Proteome of human cerebrospinal fluid from adults with and without central nervous system infections (1 to 173 of 346)

Cerebrospinal fluid was collected from adults in Vietnam admitted with suspected brain infections, including bacterial, tuberculous, cryptococcal and viral causes, and from patients without central nervous system infection. Samples were digested with trypsin and analysed by label-free LC-MS/MS. This page combines samples across diagnostic groups, so it describes cerebrospinal fluid in general rather than any single disease. Most protein in cerebrospinal fluid comes from blood plasma, and inflammation of the meninges increases how much crosses into it.

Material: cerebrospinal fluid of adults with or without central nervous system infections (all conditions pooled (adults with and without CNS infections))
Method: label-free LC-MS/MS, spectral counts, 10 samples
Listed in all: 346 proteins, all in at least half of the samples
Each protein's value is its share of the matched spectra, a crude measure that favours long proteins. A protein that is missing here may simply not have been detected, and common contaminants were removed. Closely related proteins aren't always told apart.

| symbol | description | abundance (%) | found in |
| --- | --- | --- | --- |
| ALB | Albumin | 20 | 10/10 |
| C3 | Complement C3 | 3.7 | 10/10 |
| SERPINA1 | Alpha-1-antitrypsin | 3.4 | 10/10 |
| TF | Serotransferrin | 2.6 | 10/10 |
| A2M | Alpha-2-macroglobulin | 2.2 | 10/10 |
| C4B | Complement C4-B | 2.1 | 10/10 |
| P0DOX5 | Immunoglobulin gamma-1 heavy chain | 2 | 10/10 |
| APOA1 | Apolipoprotein A-I | 1.8 | 10/10 |
| HPX | Hemopexin | 1.5 | 10/10 |
| FGA | Fibrinogen alpha chain | 1.3 | 10/10 |
| P0DOX7 | Immunoglobulin kappa light chain | 1.3 | 10/10 |
| CP | Ceruloplasmin | 1.3 | 10/10 |
| SERPINA3 | Alpha-1-antichymotrypsin | 1.2 | 10/10 |
| HP | Haptoglobin | 1.2 | 10/10 |
| FN1 | Fibronectin | 1.2 | 10/10 |
| CFB | Complement factor B | 0.97 | 10/10 |
| APOE | Apolipoprotein E | 0.96 | 10/10 |
| ORM1 | Alpha-1-acid glycoprotein 1 | 0.92 | 10/10 |
| ITIH4 | Inter-alpha-trypsin inhibitor heavy chain H4 | 0.87 | 10/10 |
| HBB | Hemoglobin subunit beta | 0.84 | 10/10 |
| ITIH2 | Inter-alpha-trypsin inhibitor heavy chain H2 | 0.81 | 10/10 |
| APOB | Apolipoprotein B-100 | 0.8 | 9/10 |
| SERPINC1 | Antithrombin-III | 0.79 | 10/10 |
| APOA4 | Apolipoprotein A-IV | 0.75 | 10/10 |
| FGB | Fibrinogen beta chain | 0.75 | 10/10 |
| CLU | Clusterin | 0.69 | 10/10 |
| GC | Vitamin D-binding protein | 0.68 | 10/10 |
| CFH | Complement factor H | 0.68 | 10/10 |
| GSN | Gelsolin | 0.67 | 10/10 |
| ACTG1 | Actin, cytoplasmic 2 | 0.66 | 10/10 |
| HBA1 | Hemoglobin subunit alpha | 0.65 | 10/10 |
| IGHG2 | Immunoglobulin heavy constant gamma 2 | 0.63 | 10/10 |
| AZGP1 | Zinc-alpha-2-glycoprotein | 0.62 | 10/10 |
| C5 | Complement C5 | 0.61 | 10/10 |
| ITIH1 | Inter-alpha-trypsin inhibitor heavy chain H1 | 0.61 | 10/10 |
| FGG | Fibrinogen gamma chain | 0.59 | 10/10 |
| CST3 | Cystatin-C | 0.56 | 10/10 |
| SERPINF1 | Pigment epithelium-derived factor | 0.55 | 10/10 |
| HRG | Histidine-rich glycoprotein | 0.52 | 10/10 |
| ORM2 | Alpha-1-acid glycoprotein 2 | 0.52 | 10/10 |
| IGHM | Immunoglobulin heavy constant mu | 0.51 | 10/10 |
| A1BG | Alpha-1B-glycoprotein | 0.5 | 10/10 |
| C2 | Complement C2 | 0.48 | 10/10 |
| P0DOX8 | Immunoglobulin lambda-1 light chain | 0.46 | 10/10 |
| LCP1 | Plastin-2 | 0.46 | 9/10 |
| SERPING1 | Plasma protease C1 inhibitor | 0.45 | 10/10 |
| CHI3L1 | Chitinase-3-like protein 1 | 0.45 | 10/10 |
| AGT | Angiotensinogen | 0.44 | 10/10 |
| PTGDS | Prostaglandin-H2 D-isomerase | 0.42 | 10/10 |
| LRG1 | Leucine-rich alpha-2-glycoprotein | 0.42 | 10/10 |
| CHGB | Secretogranin-1 | 0.4 | 10/10 |
| CNDP1 | Beta-Ala-His dipeptidase | 0.39 | 9/10 |
| PLG | Plasminogen | 0.37 | 10/10 |
| NCAM1 | Neural cell adhesion molecule 1 | 0.37 | 10/10 |
| TKT | Transketolase | 0.37 | 8/10 |
| C7 | Complement component C7 | 0.36 | 10/10 |
| APOD | Apolipoprotein D | 0.36 | 10/10 |
| LGALS3BP | Galectin-3-binding protein | 0.36 | 10/10 |
| C9 | Complement component C9 | 0.34 | 10/10 |
| CD14 | Monocyte differentiation antigen CD14 | 0.34 | 10/10 |
| APOA2 | Apolipoprotein A-II | 0.31 | 10/10 |
| P0DOX2 | Immunoglobulin alpha-2 heavy chain | 0.3 | 10/10 |
| AFM | Afamin | 0.3 | 10/10 |
| IGLC2 | Immunoglobulin lambda constant 2 | 0.3 | 10/10 |
| SPP1 | Osteopontin | 0.3 | 10/10 |
| IGHA1 | Immunoglobulin heavy constant alpha 1 | 0.3 | 10/10 |
| ALDOA | Fructose-bisphosphate aldolase A | 0.28 | 10/10 |
| PLTP | Phospholipid transfer protein | 0.28 | 9/10 |
| KNG1 | Kininogen-1 | 0.27 | 10/10 |
| SERPIND1 | Heparin cofactor 2 | 0.27 | 10/10 |
| APLP1 | Amyloid beta precursor like protein 1 | 0.26 | 10/10 |
| C1S | Complement C1s subcomponent | 0.26 | 10/10 |
| ENO1 | Alpha-enolase | 0.24 | 9/10 |
| GAPDH | Glyceraldehyde-3-phosphate dehydrogenase | 0.24 | 9/10 |
| C8B | Complement component C8 beta chain | 0.24 | 10/10 |
| VIM | Vimentin | 0.23 | 9/10 |
| KLKB1 | Plasma kallikrein | 0.23 | 9/10 |
| LTF | Lactotransferrin | 0.23 | 8/10 |
| SAA4 | Serum amyloid A-4 protein | 0.23 | 10/10 |
| TTR | Transthyretin | 0.23 | 10/10 |
| APOH | Beta-2-glycoprotein 1 | 0.22 | 10/10 |
| SERPINF2 | Alpha-2-antiplasmin | 0.22 | 10/10 |
| C1QB | Complement C1q subcomponent subunit B | 0.22 | 10/10 |
| QSOX1 | Sulfhydryl oxidase 1 | 0.21 | 10/10 |
| SERPINA7 | Thyroxine-binding globulin | 0.21 | 10/10 |
| FBLN1 | Fibulin-1 | 0.21 | 10/10 |
| H4C1 | Histone H4 | 0.21 | 10/10 |
| PFN1 | Profilin-1 | 0.21 | 9/10 |
| MPO | Myeloperoxidase | 0.2 | 7/10 |
| C1QC | Complement C1q subcomponent subunit C | 0.2 | 10/10 |
| CHL1 | Neural cell adhesion molecule L1-like protein | 0.2 | 10/10 |
| B2M | Beta-2-microglobulin | 0.2 | 10/10 |
| IGHG4 | Immunoglobulin heavy constant gamma 4 | 0.2 | 10/10 |
| CTSB | Cathepsin B | 0.2 | 10/10 |
| ENPP2 | Autotaxin | 0.19 | 10/10 |
| LYZ | Lysozyme C | 0.19 | 10/10 |
| C1R | Complement C1r subcomponent | 0.19 | 10/10 |
| CORO1A | Coronin-1A | 0.19 | 8/10 |
| TGFBI | Transforming growth factor-beta-induced protein ig-h3 | 0.19 | 10/10 |
| PROS1 | Vitamin K-dependent protein S | 0.18 | 10/10 |
| C8A | Complement component C8 alpha chain | 0.18 | 9/10 |
| SERPINA4 | Kallistatin | 0.18 | 10/10 |
| OGN | Mimecan | 0.17 | 10/10 |
| TMSB4X | Thymosin beta-4 | 0.17 | 10/10 |
| SERPINA6 | Corticosteroid-binding globulin | 0.17 | 10/10 |
| SAA2 | Serum amyloid A-2 protein | 0.17 | 9/10 |
| FAM3C | Protein FAM3C | 0.17 | 10/10 |
| TPI1 | Triosephosphate isomerase | 0.17 | 10/10 |
| PGK1 | Phosphoglycerate kinase 1 | 0.17 | 9/10 |
| VCAM1 | Vascular cell adhesion protein 1 | 0.16 | 9/10 |
| S100A8 | Protein S100-A8 | 0.16 | 8/10 |
| C4BPA | C4b-binding protein alpha chain | 0.15 | 9/10 |
| VTN | Vitronectin | 0.15 | 10/10 |
| AHSG | Alpha-2-HS-glycoprotein | 0.15 | 10/10 |
| CRP | C-reactive protein | 0.15 | 8/10 |
| PPIA | Peptidyl-prolyl cis-trans isomerase A | 0.14 | 9/10 |
| DKK3 | Dickkopf-related protein 3 | 0.14 | 10/10 |
| PGLYRP2 | N-acetylmuramoyl-L-alanine amidase | 0.14 | 10/10 |
| PKM | Pyruvate kinase PKM | 0.14 | 10/10 |
| C6 | Complement component C6 | 0.14 | 10/10 |
| NELL2 | Protein kinase C-binding protein NELL2 | 0.14 | 9/10 |
| PON1 | Serum paraoxonase/arylesterase 1 | 0.14 | 10/10 |
| NRCAM | Neuronal cell adhesion molecule | 0.14 | 7/10 |
| SCG3 | Secretogranin-3 | 0.14 | 10/10 |
| IGKV4-1 | Immunoglobulin kappa variable 4-1 | 0.14 | 10/10 |
| S100A9 | Protein S100-A9 | 0.13 | 8/10 |
| CSF1R | Macrophage colony-stimulating factor 1 receptor | 0.13 | 9/10 |
| IGKV3-20 | Immunoglobulin kappa variable 3-20 | 0.13 | 10/10 |
| CFD | Complement factor D | 0.13 | 10/10 |
| LUM | Lumican | 0.13 | 10/10 |
| CFI | Complement factor I | 0.13 | 10/10 |
| CNTN1 | Contactin-1 | 0.13 | 9/10 |
| IGHV3-7 | Immunoglobulin heavy variable 3-7 | 0.13 | 10/10 |
| CAT | Catalase | 0.13 | 7/10 |
| CFL1 | Cofilin-1 | 0.13 | 9/10 |
| RBP4 | Retinol-binding protein 4 | 0.13 | 10/10 |
| APOC1 | Apolipoprotein C-I | 0.13 | 10/10 |
| MRC1 | Macrophage mannose receptor 1 | 0.13 | 7/10 |
| NPC2 | NPC intracellular cholesterol transporter 2 | 0.13 | 10/10 |
| AMBP | Protein AMBP | 0.13 | 10/10 |
| H2BC5 | Histone H2B type 1-D | 0.12 | 9/10 |
| CA1 | Carbonic anhydrase 1 | 0.12 | 7/10 |
| KLK6 | Kallikrein-6 | 0.12 | 10/10 |
| CHGA | Chromogranin-A | 0.12 | 10/10 |
| IGHV3-15 | Immunoglobulin heavy variable 3-15 | 0.12 | 10/10 |
| FCGBP | IgGFc-binding protein | 0.12 | 8/10 |
| APOL1 | Apolipoprotein L1 | 0.11 | 9/10 |
| IGHV6-1 | Immunoglobulin heavy variable 6-1 | 0.11 | 10/10 |
| CTSD | Cathepsin D | 0.11 | 9/10 |
| COL6A1 | Collagen alpha-1(VI) chain | 0.11 | 8/10 |
| B4GAT1 | Beta-1,4-glucuronyltransferase 1 | 0.11 | 9/10 |
| IGKV1-6 | Immunoglobulin kappa variable 1-6 | 0.11 | 10/10 |
| PLXDC2 | Plexin domain-containing protein 2 | 0.1 | 9/10 |
| CTSZ | Cathepsin Z | 0.1 | 9/10 |
| IGLV7-46 | Immunoglobulin lambda variable 7-46 | 0.1 | 10/10 |
| CPB2 | Carboxypeptidase B2 | 0.1 | 10/10 |
| GM2A | Ganglioside GM2 activator | 0.1 | 9/10 |
| SOD3 | Extracellular superoxide dismutase [Cu-Zn] | 0.098 | 10/10 |
| H3-3A | Histone H3.3 | 0.098 | 10/10 |
| PCSK1N | ProSAAS | 0.095 | 10/10 |
| IGFBP6 | Insulin-like growth factor-binding protein 6 | 0.094 | 10/10 |
| LDHB | L-lactate dehydrogenase B chain | 0.094 | 10/10 |
| PGD | 6-phosphogluconate dehydrogenase, decarboxylating | 0.092 | 8/10 |
| C8G | Complement component C8 gamma chain | 0.091 | 10/10 |
| HSPG2 | Basement membrane-specific heparan sulfate proteoglycan core protein | 0.089 | 10/10 |
| PRTN3 | Myeloblastin | 0.089 | 8/10 |
| UBA52 | Ubiquitin-ribosomal protein eL40 fusion protein | 0.089 | 10/10 |
| PGAM1 | Phosphoglycerate mutase 1 | 0.088 | 9/10 |
| IGHV5-51 | Immunoglobulin heavy variable 5-51 | 0.088 | 10/10 |
| DAG1 | Dystroglycan 1 | 0.087 | 9/10 |
| NPTXR | Neuronal pentraxin receptor | 0.086 | 8/10 |
| APP | Amyloid-beta precursor protein | 0.085 | 9/10 |
| H2AC18 | Histone H2A type 2-A | 0.084 | 10/10 |

Plasma proteins lead the list: albumin, complement C3, alpha-1-antitrypsin, transferrin and immunoglobulins, with acute-phase proteins such as haptoglobin, alpha-1-antichymotrypsin and alpha-1-acid glycoprotein also near the top. Proteins made mainly within the brain or meninges also appear, including prostaglandin-H2 D-isomerase, cystatin-C, secretogranin-1 and SPARC-like protein 1. Haemoglobin chains point to some blood in the samples, and plastin-2 and chitinase-3-like protein 1 likely reflect white cells recruited during infection. Values are each protein's share of the spectral counts, not absolute concentrations.